# G protein subunit alpha 13 (GNA13) in Sus scrofa

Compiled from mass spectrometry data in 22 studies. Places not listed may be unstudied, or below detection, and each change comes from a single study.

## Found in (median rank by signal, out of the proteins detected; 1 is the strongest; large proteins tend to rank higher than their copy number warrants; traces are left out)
• cerebral cortex | rank 120 of 4600 (1 study)
• anterior pituitary cells | rank 600 of 6400 (1 study)
• caudate nucleus | rank 870 of 5100 (1 study)
• lung | rank 960 of 4600 (1 study)
• lung | rank 1100 of 6100 (1 study)
• cecum | rank 900 of 3500 (1 study)
• endometrium | rank 1100 of 5100 (1 study)
• proximal colon | rank 1100 of 3500 (1 study)
• ileum | rank 1100 of 3300 (1 study)
• jejunum | rank 1400 of 3500 (1 study)
• pituitary gland | rank 1900 of 6400 (1 study)
• lung lower lobe | rank 1400 of 3200 (1 study)
• distal colon | rank 1500 of 3200 (1 study)
• pancreatic ductal organoids | rank 2400 of 8300 (1 study)
• lung upper lobe | rank 1500 of 2900 (1 study)
• peripheral blood mononuclear cells | rank 1500 of 2800 (1 study)
• stomach pylorus | rank 1600 of 3000 (1 study)
• kidney | rank 1800 of 3300 (1 study)
• duodenum | rank 1900 of 3500 (1 study)
• airway leukocytes | rank 1700 of 2400 (1 study)
• pancreas | rank 3000 of 6500 (2 studies, 2600 to 3300)
• granulosa cells | rank 2400 of 4300 (1 study)
• right ventricle | rank 2600 of 5000 (1 study)
• left atrium | rank 2800 of 5200 (1 study)
• right atrium | rank 2900 of 5200 (1 study)
• liver | rank 3100 of 5600 (1 study)
• left ventricle | rank 3100 of 5000 (1 study)

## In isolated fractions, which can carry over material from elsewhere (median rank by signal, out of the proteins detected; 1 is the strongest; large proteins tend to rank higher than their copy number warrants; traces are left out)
• gastric parietal cells, tubulovesicles | rank 58 of 2400 (1 study)
• gastric parietal cells, stimulation-associated vesicles | rank 65 of 2400 (1 study)
• seminal plasma, extracellular vesicles | rank 300 of 1700 (3 studies, 76 to 460)

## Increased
• backfat of Ningxiang barrow pigs; 360 days vs 60 days of age: 1.3× (n=3)